Slurp2 – Secreted Ly-6/uPAR domain-containing protein 2, Mus musculus

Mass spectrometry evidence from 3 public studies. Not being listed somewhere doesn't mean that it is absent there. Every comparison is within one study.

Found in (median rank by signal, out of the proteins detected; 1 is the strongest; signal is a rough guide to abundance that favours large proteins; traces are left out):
* paw skin; #860 of 6900 (2 studies, 710 to 1000)

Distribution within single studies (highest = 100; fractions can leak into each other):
* paw skin 100

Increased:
* imiquimod with vehicle gel vs vehicle gel only — back skin of adult mice — 1.6x (n=6)